SDHC (Succinate dehydrogenase cytochrome b560 subunit, mitochondrial), Homo sapiens (entries 1 to 236 of 473)

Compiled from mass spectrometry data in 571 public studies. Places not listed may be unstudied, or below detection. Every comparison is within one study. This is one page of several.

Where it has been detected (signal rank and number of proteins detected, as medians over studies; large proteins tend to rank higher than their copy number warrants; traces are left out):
• interventricular septum — rank 450 of 5400 (1 study)
• cultured adipocytes — rank 480 of 6000 (1 study)
• right atrial appendage — rank 430 of 3900 (1 study)
• prostate tumor orthograft (Homo sapiens with Mus musculus) — rank 390 of 3000 (1 study)
• left ventricle — rank 530 of 5300 (4 studies, 310 to 1600)
• soleus muscle — rank 640 of 5800 (1 study)
• jejunal enterocytes — rank 670 of 6200 (1 study)
• heart left ventricle — rank 700 of 5500 (3 studies, 530 to 2100)
• patient-derived tumoroids — rank 790 of 6600 (1 study)
• sperm — rank 770 of 5000 (5 studies, 410 to 1600)
• hepatocytes — rank 690 of 3800 (6 studies, 460 to 1100)
• right ventricle myocardium — rank 710 of 2600 (1 study)
• hepatocyte spheroids — rank 800 of 3200 (3 studies, 600 to 1600)
• type 1 skeletal muscle fibers — rank 640 of 1900 (1 study)
• left ventricle myocardium — rank 770 of 2700 (3 studies, 540 to 790)
• OV231 cells — rank 1300 of 7200 (1 study)
• type 2 skeletal muscle fibers — rank 660 of 1900 (1 study)
• colorectal cancer organoids — rank 1200 of 6200 (3 studies, 1000 to 2000)
• CD4+ T cells — rank 1400 of 7700 (1 study)
• jejunal mucosa — rank 1300 of 6400 (1 study)
• HepaRG cells — rank 760 of 2300 (2 studies, 640 to 880)
• QH cells — rank 1000 of 3500 (1 study)
• kidney cortex — rank 1200 of 4600 (2 studies, 960 to 1400)
• gingival fibroblasts (Homo sapiens with Human alphaherpesvirus 1) — rank 1300 of 5200 (1 study)
• NCI-H660 cells — rank 1700 of 9500 (1 study)
• LNCaP cells — rank 1500 of 6600 (3 studies, 1100 to 2000)
• T2 cells — rank 1300 of 4700 (1 study)
• microglia — rank 1600 of 7200 (1 study)
• HCC1937 cells — rank 1200 of 4100 (1 study)
• cultured cancer cells — rank 1700 of 8300 (1 study)
• amniotic fluid cells — rank 980 of 2700 (1 study)
• iPSC-derived microglia — rank 1400 of 5000 (2 studies, 1100 to 1600)
• skeletal muscle — rank 920 of 2300 (12 studies, middle half 780 to 1100)
• liver — rank 1300 of 4800 (17 studies, middle half 970 to 1500)
• kidney — rank 1100 of 3200 (3 studies, 780 to 2000)
• 22Rv1 cells — rank 1500 of 5600 (4 studies, 960 to 2100)
• BJ fibroblasts — rank 1000 of 2500 (1 study)
• glioma stem cells — rank 1500 of 5300 (2 studies, 1100 to 1800)
• heart — rank 1400 of 4300 (2 studies, 1300 to 1400)
• myocardium — rank 1100 of 2800 (1 study)
• semen — rank 880 of 1800 (1 study)
• ACH-3P cells — rank 1100 of 2600 (1 study)
• A673 cells — rank 1700 of 6300 (1 study)
• mobilized peripheral blood CD34+ cells — rank 1900 of 8300 (1 study)
• intestinal organoid monolayers (Homo sapiens with microbial community) — rank 1700 of 6300 (1 study)
• PC-3 cells — rank 1800 of 6900 (7 studies, 1300 to 4800)
• leukemic stem/progenitor cells — rank 1900 of 7800 (1 study)
• enteroids — rank 1800 of 6300 (1 study)
• kidney organoids — rank 1400 of 4200 (1 study)
• organotypic epidermis — rank 1800 of 6700 (1 study)
• 143B cells — rank 1500 of 4500 (1 study)
• hepatocyte-like cells — rank 1300 of 3300 (1 study)
• muscle-tendon tissue — rank 1300 of 3000 (1 study)
• Ishikawa cells — rank 1500 of 3900 (1 study)
• BxPC-3 cells — rank 1400 of 3400 (2 studies)
• hippocampal graft (Homo sapiens with Mus musculus) — rank 2100 of 7600 (1 study)
• colorectal tumor — rank 2000 of 7000 (2 studies, 1900 to 2100)
• adipocytes — rank 1500 of 3700 (2 studies, 1000 to 1900)
• teratoma — rank 1400 of 3400 (1 study)
• BT12 cells — rank 1200 of 2400 (1 study)
• stem cell-derived cardiomyocyte aggregates — rank 1500 of 4000 (1 study)
• liver sinusoidal endothelial cells — rank 2100 of 6800 (1 study)
• urinary bladder — rank 1700 of 4600 (1 study)
• NCI-H2030 cells — rank 1900 of 5600 (2 studies, 1700 to 2100)
• skeletal muscle fibers — rank 1200 of 2400 (5 studies, 770 to 1600)
• MKL-1 cells (Homo sapiens with Merkel cell polyomavirus) — rank 1600 of 3900 (1 study)
• SET-2 cells — rank 1900 of 5900 (1 study)
• SNU-423 cells — rank 2000 of 6600 (1 study)
• 293T cells — rank 2200 of 7600 (1 study)
• prostate cancer organoids — rank 2200 of 7100 (1 study)
• ovarian tumor — rank 2300 of 7700 (2 studies, 1900 to 2600)
• HEK293 cells — rank 2100 of 6900 (23 studies, middle half 1600 to 2900)
• CD8+ T cell clones — rank 1400 of 2800 (1 study)
• jejunal enteroids — rank 2100 of 6700 (1 study)
• MUTZ-3 cells — rank 1700 of 4200 (1 study)
• MDA-MB-415 cells — rank 1700 of 4000 (1 study)
• DLD-1 cells — rank 2600 of 9300 (2 studies, 1900 to 3200)
• H4 neuroglioma cells — rank 1600 of 3500 (1 study)
• mesenchymal stem cells — rank 1400 of 2700 (1 study)
• neural progenitor cells — rank 2000 of 5700 (1 study)
• Huh7 cells (Homo sapiens with Severe acute respiratory syndrome coronavirus 2) — rank 2300 of 7600 (1 study)
• 293T cells (Homo sapiens with Severe acute respiratory syndrome coronavirus 2) — rank 2300 of 7600 (1 study)
• bile duct — rank 1800 of 4600 (1 study)
• SK-BR-3 cells — rank 1800 of 4400 (2 studies, 1300 to 2300)
• Ramos cells — rank 2300 of 6800 (1 study)
• craniopharyngioma — rank 1600 of 3600 (1 study)
• CuFi-5 cells — rank 1700 of 3700 (1 study)
• AML blasts — rank 2100 of 5800 (2 studies, 1300 to 2900)
• BT-20 cells — rank 1700 of 4000 (1 study)
• hepatic stellate cells — rank 2200 of 6400 (1 study)
• H1299 cells — rank 2400 of 7500 (2 studies)
• A549-ACE2 cells (Homo sapiens with Severe acute respiratory syndrome-related coronavirus) — rank 2100 of 5700 (1 study)
• OE33 cells — rank 1900 of 4600 (2 studies, 1500 to 2300)
• colon mucosa — rank 1900 of 4600 (2 studies, 1800 to 1900)
• Merkel cell carcinoma xenograft tumor (Homo sapiens with Mus musculus) — rank 2900 of 11000 (1 study)
• astrocytes (Homo sapiens with Human immunodeficiency virus 1 with Severe acute respiratory syndrome coronavirus 2) — rank 2100 of 5600 (1 study)
• colon — rank 1900 of 4400 (3 studies, 1100 to 4300)
• Huh7 cells — rank 2400 of 7300 (6 studies, 840 to 5200)
• HMy2.C1R cells — rank 2500 of 7700 (1 study)
• primary hepatocytes — rank 2000 of 4900 (3 studies, 640 to 2800)
• bladder cancer cell lines — rank 2000 of 4900 (1 study)
• Hep3B2.1-7 cells — rank 2300 of 6600 (1 study)
• HEK293T cells (Homo sapiens with Severe acute respiratory syndrome coronavirus 2) — rank 2100 of 5200 (1 study)
• RD cells — rank 2600 of 7700 (2 studies, 2500 to 2600)
• SNU-C5 cells (Homo sapiens with Escherichia coli) — rank 2800 of 9100 (1 study)
• HT-29 cells — rank 2700 of 8300 (4 studies, 1400 to 5000)
• HepG2 cells — rank 2500 of 7000 (14 studies, middle half 2100 to 3100)
• WaGa cells (Homo sapiens with Merkel cell polyomavirus) — rank 1900 of 4200 (1 study)
• MEL202 R625G-DEG cells — rank 2600 of 7900 (1 study)
• peripheral blood AML blasts — rank 2200 of 5500 (1 study)
• BE(2)-C cells — rank 2600 of 7400 (1 study)
• occipital artery — rank 1900 of 4200 (1 study)
• subcutaneous adipose tissue — rank 2100 of 4800 (2 studies, 1600 to 2500)
• double-positive cells — rank 2300 of 5800 (1 study)
• prostate cancer cells — rank 2700 of 8400 (2 studies, 1600 to 3900)
• glioblastoma stem cells — rank 1800 of 3400 (1 study)
• astrocytes (Homo sapiens with Severe acute respiratory syndrome coronavirus 2) — rank 2200 of 5600 (1 study)
• pancreatic duct-like organoids — rank 2000 of 4200 (1 study)
• astrocytes — rank 2300 of 5600 (1 study)
• T-REx-293 cells — rank 2900 of 8900 (1 study)
• Caco-2 cells — rank 2100 of 4900 (4 studies, 1200 to 3200)
• visceral adipose tissue — rank 1500 of 2300 (1 study)
• breast tumor — rank 2100 of 4600 (1 study)
• MIA PaCa-2 cells — rank 2300 of 5600 (8 studies, middle half 1900 to 3000)
• monocyte-derived macrophages — rank 2200 of 5000 (4 studies, 920 to 3500)
• neurons — rank 2400 of 5800 (1 study)
• HaCaT cells — rank 2900 of 8400 (3 studies, 670 to 3000)
• white matter — rank 2600 of 6900 (1 study)
• MEG-01 cells — rank 2700 of 7400 (1 study)
• diffuse intrinsic pontine glioma cells — rank 1900 of 3800 (1 study)
• NUGC-4 cells — rank 1500 of 2300 (1 study)
• SNU-C5 cells — rank 2800 of 8000 (1 study)
• 2-cell embryo — rank 2500 of 6100 (1 study)
• GP2d cells — rank 2600 of 6700 (1 study)
• thoracic aorta — rank 2600 of 6800 (1 study)
• DKFZ-BT66 cells — rank 2400 of 5700 (1 study)
• MOLM-13 cells — rank 2800 of 7600 (2 studies, 2400 to 3200)
• monocytes (Homo sapiens with Zika virus) — rank 1700 of 2800 (1 study)
• RS4;11 cells — rank 2500 of 5800 (1 study)
• fibroblasts — rank 2500 of 5700 (6 studies, 1300 to 4500)
• articular chondrocytes — rank 2800 of 7200 (1 study)
• HL-60 cells — rank 2500 of 5700 (1 study)
• skeletal muscle myotubes — rank 1900 of 3600 (1 study)
• THP-1 macrophages — rank 2400 of 5200 (4 studies, 2100 to 3200)
• HEK293T cells — rank 2400 of 5400 (21 studies, middle half 2000 to 3100)
• A431 cells — rank 2200 of 4400 (1 study)
• K562 cells — rank 2800 of 6900 (11 studies, middle half 2100 to 3700)
• monocytes — rank 1800 of 2800 (1 study)
• placenta barrier model — rank 2800 of 7000 (1 study)
• iPSC-derived cardiomyocytes — rank 2600 of 6200 (5 studies, 900 to 4200)
• SF188 cells — rank 1800 of 2800 (1 study)
• OCI-AML3 cells — rank 2200 of 4300 (3 studies, 1400 to 3000)
• MCF10A cells — rank 2800 of 6800 (6 studies, 860 to 5000)
• T47D cells — rank 2300 of 4700 (4 studies, 1800 to 3100)
• tumor pericytes — rank 2500 of 5600 (1 study)
• Kasumi-1 cells — rank 2600 of 5900 (1 study)
• cancer cell lines — rank 2700 of 6600 (1 study)
• temporal artery — rank 2200 of 4200 (1 study)
• MelJuso cells — rank 2000 of 3400 (1 study)
• cerebellum — rank 1800 of 2900 (1 study)
• gastric cancer cell lines — rank 2900 of 7500 (1 study)
• AML cells — rank 2600 of 6000 (3 studies, 2000 to 2800)
• OV81.2 cells — rank 2900 of 7200 (1 study)
• embryonic stem cells — rank 3100 of 8400 (2 studies, 2400 to 3900)
• colon cancer cells — rank 2700 of 6100 (1 study)
• hepatic progenitor cells — rank 2000 of 3400 (1 study)
• femoral artery — rank 2100 of 3600 (1 study)
• HSMM-C3 cells — rank 2200 of 4100 (1 study)
• trophoblast stem cells — rank 2500 of 5200 (2 studies, 2000 to 3000)
• blastocyst — rank 2600 of 5800 (1 study)
• Capan-2 cells — rank 2400 of 4900 (1 study)
• liver metastasis — rank 2900 of 7000 (1 study)
• CD34+ bone marrow cells — rank 2200 of 4100 (1 study)
• PSN1 cells — rank 3300 of 8900 (1 study)
• exocrine pancreas — rank 2900 of 6700 (1 study)
• MO3.13 cells — rank 2000 of 3200 (1 study)
• HT-1080 cells — rank 3200 of 8200 (3 studies, 1600 to 4800)
• UT-7 cells — rank 2700 of 5900 (1 study)
• RH36 cells — rank 2300 of 4300 (1 study)
• brain endothelial cells — rank 3200 of 8500 (1 study)
• kidney endothelial cells — rank 3200 of 8500 (1 study)
• U-87 MG cells — rank 3000 of 7400 (3 studies, 1500 to 4900)
• anterior lens capsule — rank 2600 of 5500 (1 study)
• skin fibroblasts — rank 2400 of 4500 (4 studies, 1300 to 2900)
• bone marrow mesenchymal stromal cells — rank 2500 of 4800 (2 studies, 1400 to 3600)
• A549-ACE2 cells (Homo sapiens with Severe acute respiratory syndrome coronavirus 2) — rank 2600 of 5400 (2 studies, 2000 to 3300)
• peripheral blood leukemia cells — rank 2700 of 5600 (3 studies, 2400 to 2800)
• MV4-11 cells — rank 2800 of 6000 (3 studies, 2300 to 3400)
• iPSC-derived cardiac cells — rank 3000 of 6800 (1 study)
• germinal vesicle oocytes — rank 2800 of 6000 (1 study)
• pluripotent stem cells — rank 2700 of 5600 (1 study)
• MDA-MB-231 cells — rank 2700 of 5600 (13 studies, middle half 2000 to 3500)
• pancreatic ductal adenocarcinoma xenograft (Homo sapiens with Mus musculus) — rank 1900 of 2800 (1 study)
• pancreatic stellate cells — rank 2400 of 4200 (1 study)
• A549-ACE2 cells — rank 2700 of 5400 (2 studies, 2300 to 3100)
• SK-HEP-1 cells — rank 2200 of 3600 (1 study)
• A431/CCKBR cells — rank 2200 of 3500 (1 study)
• iPSC-derived neurons — rank 3000 of 6600 (3 studies, 2500 to 3400)
• cerebral cortex — rank 2700 of 5500 (3 studies, 1600 to 2800)
• A549 cells — rank 3200 of 7300 (14 studies, middle half 2600 to 3800)
• SW620 cells — rank 3000 of 6500 (1 study)
• lung endothelial cells — rank 3400 of 8500 (1 study)
• LS180 cells — rank 3900 of 11000 (1 study)
• intracellular in epithelial cells (Pseudomonas aeruginosa with Homo sapiens) — rank 2400 of 4200 (1 study)
• liver endothelial cells — rank 3400 of 8400 (1 study)
• iPSC-derived astrocytes — rank 3100 of 6900 (2 studies, 1600 to 4600)
• keratinocytes — rank 2400 of 4100 (2 studies, 2100 to 2600)
• AC16 cells — rank 3000 of 6500 (2 studies)
• cardiac endothelial cells — rank 3400 of 8400 (1 study)
• A2780 cells — rank 3200 of 7300 (3 studies, 3000 to 4500)
• C-28/I2 cells — rank 2300 of 3800 (1 study)
• naive T cells — rank 2800 of 5400 (1 study)
• RPE1 cells — rank 2700 of 5100 (2 studies, 2300 to 3100)
• head and neck squamous cell carcinoma tumor — rank 3600 of 9200 (1 study)
• iPSC-derived macrophages — rank 3000 of 6400 (2 studies, 1300 to 4700)
• ileum — rank 2300 of 3500 (1 study)
• MOLT-4 cells — rank 3000 of 6100 (1 study)
• Panc-1 cells — rank 3200 of 6900 (2 studies, 2900 to 3400)
• adrenal gland — rank 3000 of 6300 (1 study)
• ovarian clear cell carcinoma cells — rank 3000 of 6100 (1 study)
• OVSAHO cells — rank 2700 of 5000 (1 study)
• cerebral organoids — rank 2800 of 5400 (5 studies, 1700 to 4700)
• IGROV1 cells — rank 2800 of 5200 (1 study)
• LPS141 cells — rank 3200 of 6600 (1 study)
• HAP1 cells — rank 3300 of 7100 (7 studies, 2200 to 4800)
• OVCAR-8 cells — rank 3000 of 6000 (1 study)
• blood platelets — rank 2500 of 4100 (1 study)
• A375 cells — rank 3000 of 6000 (7 studies, 1900 to 4100)
• intestinal epithelial cell monolayers — rank 2900 of 5500 (1 study)
• MCF7 cells — rank 3200 of 6600 (13 studies, middle half 2100 to 4100)
• kidney tubulointerstitium — rank 3300 of 6800 (1 study)
• HEK293A cells — rank 2600 of 4400 (1 study)
• Calu-3 cells (Homo sapiens with Severe acute respiratory syndrome coronavirus 2) — rank 3400 of 7400 (4 studies, 1700 to 4000)
• Caco-2 cells (Homo sapiens with Severe acute respiratory syndrome coronavirus 2) — rank 3100 of 5900 (2 studies, 3000 to 3100)
• HCT116 cells — rank 3200 of 6300 (14 studies, middle half 2200 to 3400)
• SaOS-2 cells — rank 3400 of 7000 (1 study)